## Sus scrofa ATP5F1D, ATP synthase F1 subunit delta [A0A286ZYL7]

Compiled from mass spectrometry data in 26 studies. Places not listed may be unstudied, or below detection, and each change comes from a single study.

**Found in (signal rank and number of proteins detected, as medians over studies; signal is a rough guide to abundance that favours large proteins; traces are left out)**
  longissimus dorsi muscle; #110 of 5100 (1 study)
  heart left ventricle; #85 of 2400 (2 studies, 44 to 130)
  sperm; #75 of 1700 (1 study)
  heart; #110 of 2400 (1 study)
  lung; #170 of 4600 (1 study)
  fermented sausage (Sus scrofa with Lactococcus lactis); #110 of 1900 (1 study)
  glomerulus; #94 of 1400 (1 study)
  cecum; #200 of 3500 (1 study)
  proximal colon; #210 of 3500 (1 study)
  skeletal muscle; #170 of 1900 (2 studies, 100 to 230)
  distal colon; #270 of 3200 (1 study)
  cerebral cortex; #360 of 4600 (1 study)
  skeletal muscle; #160 of 780 (1 study)
  liver; #420 of 3700 (2 studies, 90 to 760)
  caudate nucleus; #550 of 5100 (1 study)
  sperm; #330 of 1500 (2 studies, 140 to 530)
  pancreas; #730 of 6000 (1 study)
  IPEC-J2 cells (Sus scrofa with Salmonella enterica); #540 of 2100 (1 study)
  IPEC-J2 cells; #560 of 2000 (1 study)
  lung lower lobe; #810 of 3200 (1 study)
  lung upper lobe; #790 of 2900 (1 study)
  endometrium; #1100 of 5100 (1 study)
  kidney; #890 of 3300 (1 study)
  duodenum; #980 of 3500 (1 study)
  lung; #810 of 2400 (1 study)
  stomach pylorus; #1000 of 3000 (1 study)
  anterior pituitary cells; #1500 of 6400 (1 study)
  airway leukocytes; #1000 of 2400 (1 study)
  stomach fundus; #1200 of 2400 (1 study)
  breast; #1200 of 2200 (1 study)
  granulosa cells; #1500 of 3100 (1 study)

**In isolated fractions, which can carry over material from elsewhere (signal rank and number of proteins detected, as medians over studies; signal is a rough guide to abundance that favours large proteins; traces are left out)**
  liver, microsomes; #58 of 1800 (1 study)

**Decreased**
  Duchenne muscular dystrophy model (DMD exon 52 deletion) vs wild type — skeletal muscle (tibialis cranialis) of 3.5-month-old pigs — 1.9x (n=3)